== Drosophila melanogaster polo Serine/threonine-protein kinase polo ==

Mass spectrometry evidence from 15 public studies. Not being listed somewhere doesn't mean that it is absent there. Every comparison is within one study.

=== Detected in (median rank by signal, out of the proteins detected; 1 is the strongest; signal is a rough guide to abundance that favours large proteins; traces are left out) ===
- preblastoderm embryo extract: rank 280 of 2500 (1 study)
- S2R+ cells: rank 820 of 4200 (1 study)
- S2 cells (Drosophila melanogaster with Cricket paralysis virus): rank 490 of 1400 (1 study)
- S2 cells: rank 500 of 1400 (1 study)
- embryo: rank 640 of 1600 (1 study)
- prepupa: rank 2400 of 6900 (1 study)
- larva: rank 3000 of 5000 (1 study)
- testis: rank 3300 of 5700 (1 study)

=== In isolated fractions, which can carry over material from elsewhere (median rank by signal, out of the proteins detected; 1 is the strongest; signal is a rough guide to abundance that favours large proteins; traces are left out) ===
- embryo, nucleus: rank 160 of 3600 (1 study)
- ovarian somatic cells, chromatin: rank 110 of 690 (1 study)
- L2-4 cells, soluble nuclear extract: rank 450 of 3800 (1 study)
- L2-4 cells, chromatin: rank 460 of 3400 (1 study)
- embryo, nuclear matrix: rank 320 of 1300 (1 study)
- Kc167 cells, nucleus: rank 530 of 3600 (1 study)
- S2 cells, lipid droplets: rank 640 of 4100 (1 study)
- L2-4 cells, cytoplasm: rank 820 of 3300 (1 study)
- L2-4 cells, final pellet: rank 980 of 3300 (1 study)

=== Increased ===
- P. entomophila infection (16 h) vs uninfected [dissected guts of adult male Drosophila melanogaster]: quantified only in male 16 h infected (n=5)

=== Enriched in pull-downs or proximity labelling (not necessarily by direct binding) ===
- NTAP-Ph pull-down vs mock pull-down [anti-protein A pull-downs from cryo-milled Drosophila melanogaster embryos]: 3.1-fold (n=3)
- hangover-GFP anti-GFP IP vs untagged control anti-GFP IP [nuclear extracts of Drosophila S2 cells]: 4.7-fold (n=3)